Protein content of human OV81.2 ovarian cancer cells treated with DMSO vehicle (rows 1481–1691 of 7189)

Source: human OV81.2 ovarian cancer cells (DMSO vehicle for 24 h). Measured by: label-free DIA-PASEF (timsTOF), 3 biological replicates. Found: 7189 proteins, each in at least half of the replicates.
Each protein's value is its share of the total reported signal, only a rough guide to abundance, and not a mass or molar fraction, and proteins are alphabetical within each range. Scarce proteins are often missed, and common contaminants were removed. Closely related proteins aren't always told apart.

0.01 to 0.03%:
- ACAD9 Complex I assembly factor ACAD9, mitochondrial
- ACBD3 Golgi resident protein GCP60
- ACSL1 Long-chain-fatty-acid--CoA ligase 1
- ADRM1 Proteasomal ubiquitin receptor ADRM1
- AFG3L2 Mitochondrial inner membrane m-AAA protease component AFG3L2
- AGPS Alkyldihydroxyacetonephosphate synthase, peroxisomal
- ALCAM CD166 antigen
- ALG1 Chitobiosyldiphosphodolichol beta-mannosyltransferase
- AMPD2 AMP deaminase 2
- ANXA11 Annexin A11
- AP2A2 AP-2 complex subunit alpha-2
- AP3B1 AP-3 complex subunit beta-1
- APEH Acylamino-acid-releasing enzyme
- APP Amyloid-beta precursor protein
- ARHGEF11 Rho guanine nucleotide exchange factor 11
- ASH2L Set1/Ash2 histone methyltransferase complex subunit ASH2
- ATAD1 Outer mitochondrial transmembrane helix translocase
- ATP5ME ATP synthase F(0) complex subunit e, mitochondrial
- B2M Beta-2-microglobulin
- BAIAP2L1 BAR/IMD domain-containing adapter protein 2-like 1
- BCL2L13 Bcl-2-like protein 13
- BLMH Bleomycin hydrolase
- BLVRA Biliverdin reductase A
- BMS1 Ribosome biogenesis protein BMS1 homolog
- BPNT2 Golgi-resident adenosine 3',5'-bisphosphate 3'-phosphatase
- BRK1 Protein BRICK1
- BYSL Bystin
- CALD1 Caldesmon
- CAMK2G Calcium/calmodulin-dependent protein kinase type II subunit gamma
- CAST Calpastatin
- CCDC86 Coiled-coil domain-containing protein 86
- CDC20 Cell division cycle protein 20 homolog
- CDK11B Cyclin-dependent kinase 11B
- CIAO2B Cytosolic iron-sulfur assembly component 2B
- CLPTM1 Putative lipid scramblase CLPTM1
- CMBL Carboxymethylenebutenolidase homolog
- CNOT1 CCR4-NOT transcription complex subunit 1
- COL2A1 Collagen alpha-1(II) chain
- CPSF3 Cleavage and polyadenylation specificity factor subunit 3
- CSK Tyrosine-protein kinase CSK
- CSNK2A2 Casein kinase II subunit alpha'
- CTPS2 CTP synthase 2
- CUL1 Cullin-1
- CYB5R1 NADH-cytochrome b5 reductase 1
- DDX52 Probable ATP-dependent RNA helicase DDX52
- DENR Density-regulated protein
- DIMT1 Dimethyladenosine transferase
- DLST Dihydrolipoyllysine-residue succinyltransferase component of 2-oxoglutarate dehydrogenase complex, mitochondrial
- DNAJB4 DnaJ homolog subfamily B member 4
- DNAJC8 DnaJ homolog subfamily C member 8
- DNTTIP2 Deoxynucleotidyltransferase terminal-interacting protein 2
- DPM1 Dolichol-phosphate mannosyltransferase subunit 1
- DYNC1LI2 Cytoplasmic dynein 1 light intermediate chain 2
- ECHS1 Enoyl-CoA hydratase, mitochondrial
- ECI2 Enoyl-CoA delta isomerase 2
- EED Polycomb protein EED
- EFR3A Protein EFR3 homolog A
- EHD4 EH domain-containing protein 4
- EIF2B4 Translation initiation factor eIF2B subunit delta
- EIF4B Eukaryotic translation initiation factor 4B
- EIF4H Eukaryotic translation initiation factor 4H
- ENO2 Gamma-enolase
- EXOSC2 Exosome complex component RRP4
- EXOSC7 Exosome complex component RRP42
- FAF1 FAS-associated factor 1
- FAM120A Constitutive coactivator of PPAR-gamma-like protein 1
- FKBP10 Peptidyl-prolyl cis-trans isomerase FKBP10
- FMR1 Fragile X messenger ribonucleoprotein 1
- FNIP1 Folliculin-interacting protein 1
- FTSJ3 pre-rRNA 2'-O-ribose RNA methyltransferase FTSJ3
- GMDS GDP-mannose 4,6 dehydratase
- GOLPH3 Golgi phosphoprotein 3
- GRSF1 G-rich sequence factor 1
- GSK3A Glycogen synthase kinase-3 alpha
- GSPT2 Eukaryotic peptide chain release factor GTP-binding subunit ERF3B
- GYS1 Glycogen [starch] synthase, muscle
- HDAC1 Histone deacetylase 1
- HEATR1 HEAT repeat-containing protein 1
- HELLS Lymphoid-specific helicase
- HSDL2 Hydroxysteroid dehydrogenase-like protein 2
- HUWE1 E3 ubiquitin-protein ligase HUWE1
- IDH2 Isocitrate dehydrogenase [NADP], mitochondrial
- IGF2BP3 Insulin-like growth factor 2 mRNA-binding protein 3
- INTS3 Integrator complex subunit 3
- IPO4 Importin-4
- IREB2 Iron-responsive element-binding protein 2
- ISY1 Pre-mRNA-splicing factor ISY1 homolog
- KPNA1 Importin subunit alpha-5
- KRT18 Keratin, type I cytoskeletal 18
- LGR4 Leucine-rich repeat-containing G-protein coupled receptor 4
- LYPLA1 Acyl-protein thioesterase 1
- MACF1 Microtubule-actin cross-linking factor 1, isoforms 1/2/3/4/5
- MAU2 MAU2 chromatid cohesion factor homolog
- METAP2 Methionine aminopeptidase 2
- MGST3 Glutathione S-transferase 3, mitochondrial
- MIS12 Protein MIS12 homolog
- MOCS2 Molybdopterin synthase catalytic subunit
- MRPL39 Large ribosomal subunit protein mL39
- MRPL4 Large ribosomal subunit protein uL4m
- MRPS14 Small ribosomal subunit protein uS14m
- MRPS23 Small ribosomal subunit protein mS23
- MRPS5 Small ribosomal subunit protein uS5m
- MRPS9 Small ribosomal subunit protein uS9m
- MTHFD1L Monofunctional C1-tetrahydrofolate synthase, mitochondrial
- MTX1 Metaxin-1
- MYCBP c-Myc-binding protein
- NAPA Alpha-soluble NSF attachment protein
- NCKIPSD NCK-interacting protein with SH3 domain
- NCLN BOS complex subunit NCLN
- NDUFA10 NADH dehydrogenase [ubiquinone] 1 alpha subcomplex subunit 10, mitochondrial
- NDUFAF2 NADH dehydrogenase [ubiquinone] 1 alpha subcomplex assembly factor 2
- NDUFS2 NADH dehydrogenase [ubiquinone] iron-sulfur protein 2, mitochondrial
- NDUFV1 NADH dehydrogenase [ubiquinone] flavoprotein 1, mitochondrial
- NLN Neurolysin, mitochondrial
- NME3 Nucleoside diphosphate kinase 3
- NOL9 Polynucleotide 5'-hydroxyl-kinase NOL9
- NOP14 Nucleolar protein 14
- NPTN Neuroplastin
- NQO2 Ribosyldihydronicotinamide dehydrogenase [quinone]
- NUP50 Nuclear pore complex protein Nup50
- NVL Nuclear valosin-containing protein-like
- OPA1 Dynamin-like GTPase OPA1, mitochondrial
- ORC3 Origin recognition complex subunit 3
- OSBPL1A Oxysterol-binding protein-related protein 1
- OXA1L Mitochondrial inner membrane protein OXA1L
- PAPOLA Poly(A) polymerase alpha
- PCBD1 Pterin-4-alpha-carbinolamine dehydratase
- PCNP PEST proteolytic signal-containing nuclear protein
- PDLIM5 PDZ and LIM domain protein 5
- PDXK Pyridoxal kinase
- PICALM Phosphatidylinositol-binding clathrin assembly protein
- PIK3C2A Phosphatidylinositol 4-phosphate 3-kinase C2 domain-containing subunit alpha
- PNO1 RNA-binding protein PNO1
- POLDIP2 Polymerase delta-interacting protein 2
- POLR1D DNA-directed RNA polymerases I and III subunit RPAC2
- POP1 Ribonucleases P/MRP protein subunit POP1
- PPP1R8 Nuclear inhibitor of protein phosphatase 1
- PPP4R1 Serine/threonine-protein phosphatase 4 regulatory subunit 1
- PRKACA cAMP-dependent protein kinase catalytic subunit alpha
- PRPF31 U4/U6 small nuclear ribonucleoprotein Prp31
- PSMB7 Proteasome subunit beta type-7
- PSMD14 26S proteasome non-ATPase regulatory subunit 14
- PTBP3 Polypyrimidine tract-binding protein 3
- PTK2 Focal adhesion kinase 1
- PUM3 Pumilio homolog 3
- PUS7 Pseudouridylate synthase 7 homolog
- PWP1 Periodic tryptophan protein 1 homolog
- QKI KH domain-containing RNA-binding protein QKI
- RAD50 DNA repair protein RAD50
- RALY RNA-binding protein Raly
- RAP1GDS1 Rap1 GTPase-GDP dissociation stimulator 1
- RBBP9 Serine hydrolase RBBP9
- RBX1 E3 ubiquitin-protein ligase RBX1
- RIF1 Telomere-associated protein RIF1
- RPA1 Replication protein A 70 kDa DNA-binding subunit
- RPAP3 RNA polymerase II-associated protein 3
- RPL7L1 Ribosomal protein uL30-like
- RPRD1B Regulation of nuclear pre-mRNA domain-containing protein 1B
- RRS1 Ribosome biogenesis regulatory protein homolog
- SAMHD1 Deoxynucleoside triphosphate triphosphohydrolase SAMHD1
- SCAF4 SR-related and CTD-associated factor 4
- SCFD2 Sec1 family domain-containing protein 2
- SEC24C Protein transport protein Sec24C
- SEPTIN10 Septin-10
- SEPTIN8 Septin-8
- SERPINB1 Leukocyte elastase inhibitor
- SF3B5 Splicing factor 3B subunit 5
- SGTA Small glutamine-rich tetratricopeptide repeat-containing protein alpha
- SHMT1 Serine hydroxymethyltransferase, cytosolic
- SMARCAD1 SWI/SNF-related matrix-associated actin-dependent regulator of chromatin subfamily A containing DEAD/H box 1
- SMC3 Structural maintenance of chromosomes protein 3
- SMC4 Structural maintenance of chromosomes protein 4
- SNTB2 Beta-2-syntrophin
- SNX6 Sorting nexin-6
- SPCS3 Signal peptidase complex subunit 3
- SRPRB Signal recognition particle receptor subunit beta
- SSR1 Translocon-associated protein subunit alpha
- STAG2 Cohesin subunit SA-2
- STK24 Serine/threonine-protein kinase 24
- STT3A Dolichyl-diphosphooligosaccharide--protein glycosyltransferase subunit STT3A
- SUCLG2 Succinate--CoA ligase [GDP-forming] subunit beta, mitochondrial
- SYAP1 Synapse-associated protein 1
- TCEAL1 Transcription elongation factor A protein-like 1
- TM9SF2 Transmembrane 9 superfamily member 2
- TMCO1 Calcium load-activated calcium channel
- TMED2 Transmembrane emp24 domain-containing protein 2
- TMEM205 Transmembrane protein 205
- TOP2B DNA topoisomerase 2-beta
- TOR1AIP2 Torsin-1A-interacting protein 2
- TPD52L2 Tumor protein D54
- TTN Titin
- UBA5 Ubiquitin-like modifier-activating enzyme 5
- UBAP2L Ubiquitin-associated protein 2-like
- UBE2A Ubiquitin-conjugating enzyme E2 A
- UBE2E2 Ubiquitin-conjugating enzyme E2 E2
- UBE2O (E3-independent) E2 ubiquitin-conjugating enzyme
- UBL4A Ubiquitin-like protein 4A
- UROD Uroporphyrinogen decarboxylase
- USP1 Ubiquitin carboxyl-terminal hydrolase 1
- UTRN Utrophin
- VPS53 Vacuolar protein sorting-associated protein 53 homolog
- WDR18 WD repeat-containing protein 18
- WDR75 WD repeat-containing protein 75
- WDR82 WD repeat-containing protein 82
- XAB2 Pre-mRNA-splicing factor SYF1
- YBX1 Y-box-binding protein 1
- YME1L1 ATP-dependent zinc metalloprotease YME1L1
- YY1 Transcriptional repressor protein YY1
- ZBTB7A Zinc finger and BTB domain-containing protein 7A
- ZC3HAV1L Zinc finger CCCH-type antiviral protein 1-like
- ZMPSTE24 CAAX prenyl protease 1 homolog